Neurospora crassa T-complex protein 1 subunit epsilon (NCU03980)

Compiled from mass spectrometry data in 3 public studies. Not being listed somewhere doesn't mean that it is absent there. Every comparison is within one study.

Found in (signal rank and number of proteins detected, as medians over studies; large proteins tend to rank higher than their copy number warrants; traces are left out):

- mycelium	#240 of 3600 (1 study)
- cultured cells	#280 of 3200 (2 studies, 150 to 400)
- conidia	#300 of 3600 (1 study)